## Tetracycline-induced changes in 70S ribosome-associated proteins of wild-type Streptomyces coelicolor

Tetracycline binds the 30S ribosomal subunit and blocks aminoacyl-tRNA from entering the A site. In Streptomyces coelicolor, sub-inhibitory antibiotic stress induces the transcription factor WblC (WhiB7), which raises intrinsic resistance to translation inhibitors. Wild-type cells in early exponential growth were treated with 0.25 µg/ml tetracycline for 2 h or left untreated, and 70S ribosomes were purified on sucrose gradients.

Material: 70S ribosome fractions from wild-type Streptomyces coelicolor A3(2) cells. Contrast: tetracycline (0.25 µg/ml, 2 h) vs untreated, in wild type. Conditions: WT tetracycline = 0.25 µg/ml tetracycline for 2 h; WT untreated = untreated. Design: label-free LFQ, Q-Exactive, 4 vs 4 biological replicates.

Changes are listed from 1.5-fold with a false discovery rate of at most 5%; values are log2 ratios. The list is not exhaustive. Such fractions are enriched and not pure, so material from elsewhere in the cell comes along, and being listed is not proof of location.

Of 390 proteins tested, 51 were higher and 39 lower in “WT tetracycline” than in “WT untreated”.

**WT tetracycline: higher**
Prokaryotic-type class I peptide chain release factors domain-containing protein (SCO4278): +6.3, 4/4 agree; GTPase HflX (hflX): +3.1, 4/4 agree; RNA-binding S4 domain-containing protein (SCO1991): +2.4, 4/4 agree; PhoH-like protein (SCO2532): +2.2, 4/4 agree; DUF503 domain-containing protein (SCO5707): +2.1, 4/4 agree; Putative lipoprotein SCO4651 (SCO4651): +2.0, 4/4 agree; Probable helicase HelY (SCO1631): +1.9, 4/4 agree; Ribosome hibernation promoting factor (hpf): +1.8, 4/4 agree; ABC transporter (SCO2463): +1.7, 4/4 agree; Cyclopropane-fatty-acyl-phospholipid synthase (SCO3091): +1.6, 4/4 agree; Heparin-binding hemagglutinin (SCO4199): +1.6, 4/4 agree; PspA/IM30 family protein (SCO2168): +1.5, 4/4 agree; ATP-dependent DNA helicase RecG (SCO5566): +1.5, 3/3 agree.
Metallo-beta-lactamase domain-containing protein (SCO6776): +1.4, 4/4 agree; Uncharacterized protein (SCO1123): +1.4, 4/4 agree; Glycosyl transferase (SCO2318): +1.4, 4/4 agree; Secreted protein (SCO0736): +1.4, 4/4 agree; GTPase Der (der): +1.3, 4/4 agree; Secreted protein (SCO2461): +1.2, 4/4 agree; RNA helicase (hrpA): +1.2, 4/4 agree; Acyltransferase (SCO1526): +1.2, 4/4 agree; Nitroreductase family deazaflavin-dependent oxidoreductase (SCO7200): +1.1, 4/4 agree; FAD-dependent oxidoreductase (SCO5857): +1.1, 4/4 agree; Ribosome-binding factor A (rbfA): +1.0, 4/4 agree; Membrane protein (SCO2900): +0.9, 4/4 agree; Hydrolase (SCO3566): +0.9, 4/4 agree.
DAGKc domain-containing protein (SCO5241): +0.9, 4/4 agree; Membrane protein (SCO3862): +0.9, 4/4 agree; ABC-type polar-amino-acid transporter (gluA): +0.8, 4/4 agree; Phytoene dehydrogenase (SCO6762): +0.8, 4/4 agree; Deoxyribose-phosphate aldolase (SCO4914): +0.8, 4/4 agree; Hydrogenase (SCO1073): +0.8, 4/4 agree; Hydrolase (SCO5172): +0.8, 4/4 agree; Acyltransferase (SCO1566): +0.8, 4/4 agree; phosphatidyl-myo-inositol dimannoside synthase (SCO2132): +0.8, 4/4 agree; Secreted protein (SCO2837): +0.8, 4/4 agree; SsrA-binding protein (smpB): +0.7, 4/4 agree; Ribonuclease 3 (rnc): +0.7, 4/4 agree; Pyridoxal 5'-phosphate synthase subunit PdxS (pdxS): +0.7, 4/4 agree.
ABC transporter ATP-binding protein (SCO3089): +0.7, 4/4 agree; UvrABC system protein A (uvrA): +0.7, 4/4 agree; Uncharacterized protein (SCO7718): +0.7, 4/4 agree; Phosphoglycerate mutase (SCO4470): +0.7, 4/4 agree; Endonuclease/exonuclease/phosphatase domain-containing protein (SCO2125): +0.6, 4/4 agree; Demethylmenaquinone methyltransferase (menG): +0.6, 4/4 agree.

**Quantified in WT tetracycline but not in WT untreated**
TROVE domain-containing protein (SCO1905): 4/4 replicates; ATP/GTP binding protein (SCO6529): 4/4 replicates; Putative metallopeptidase domain-containing protein (SCO6530): 4/4 replicates; 3'-phosphate/5'-hydroxy nucleic acid ligase (SCO3299): 4/4 replicates; ABC transporter (SCO6720): 4/4 replicates; ABC transporter transmembrane subunit (SCO1147): 4/4 replicates.

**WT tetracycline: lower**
Alkyl hydroperoxide reductase C (ahpC): -2.1, 2/2 agree; Isocitrate dehydrogenase [NADP] (idh): -1.7, 4/4 agree; succinate dehydrogenase (SCO0923): -1.7, 4/4 agree; Succinate--CoA ligase [ADP-forming] subunit beta 1 (sucC1): -1.6, 4/4 agree; PTS system N-acetylglucosamine-specific EIIC component (nagE2): -1.5, 4/4 agree; Membrane protein (SCO4128): -1.3, 4/4 agree; Glycine dehydrogenase (decarboxylating) (gcvP): -1.2, 4/4 agree; Glyceraldehyde-3-phosphate dehydrogenase (gap): -1.2, 4/4 agree; L-glutamate gamma-semialdehyde dehydrogenase (SCO5520): -1.2, 4/4 agree; Aconitate hydratase (sacA): -1.1, 3/3 agree; Fructose-specific permease (SCO3196): -1.1, 4/4 agree; Elongation factor Ts (tsf): -1.1, 4/4 agree; Transketolase (tktA1): -1.1, 4/4 agree; Succinate dehydrogenase iron-sulfur subunit (dhsB): -1.1, 4/4 agree; Aldehyde dehydrogenase (SCO4912): -1.0, 4/4 agree; Glycine betaine ABC transport system ATP-binding protein (SCO4830): -1.0, 4/4 agree; CTP synthase (pyrG): -1.0, 4/4 agree; Uncharacterized protein (SCO5203): -1.0, 4/4 agree.
Enolase 1 (eno1): -1.0, 4/4 agree; Trigger factor (tig): -0.9, 4/4 agree; RNA polymerase principal sigma factor HrdB (hrdB): -0.9, 4/4 agree; Uncharacterized protein (SCO3897): -0.9, 4/4 agree; Lipoprotein (SCO1557): -0.9, 4/4 agree; Dihydrolipoyl dehydrogenase (pdhL): -0.8, 4/4 agree; Succinate--CoA ligase [ADP-forming] subunit alpha (sucD): -0.8, 3/3 agree; ATP synthase subunit delta (atpH): -0.8, 4/4 agree; Peptidoglycan D,D-transpeptidase PbpA (SCO4013): -0.8, 4/4 agree; Secreted protein (SCO3966): -0.7, 4/4 agree; ATP synthase subunit beta (atpD): -0.7, 4/4 agree; Secreted protein (SCO7657): -0.7, 4/4 agree; histidine kinase (cvnA2): -0.7, 4/4 agree; Elongation factor Tu-1 (tuf1): -0.7, 4/4 agree; BldKB, putative ABC transport system lipoprotein (bldKB): -0.7, 4/4 agree; Chaperonin GroEL 2 (groEL2): -0.7, 4/4 agree; Multifunctional 2-oxoglutarate metabolism enzyme (SCO5281): -0.7, 4/4 agree; ATP synthase subunit alpha (atpA): -0.7, 4/4 agree.
Lipoprotein (SCO2275): -0.6, 4/4 agree; Exopolysaccharide phosphotransferase SCO2592 (SCO2592): -0.6, 4/4 agree; ATP synthase subunit b (atpF): -0.6, 4/4 agree.

Among the proteins that rise are ribosome-associated factors: the ribosome-splitting GTPase HflX, the hibernation factor Hpf, the assembly factors RbfA and Der, and the release-factor-domain protein SCO4278, which shows the largest increase. The proteins that fall include cytoplasmic enzymes of glycolysis and the TCA cycle, along with AhpC, trigger factor, EF-Ts and GroEL. This may reflect differing cytoplasmic carryover into the fraction.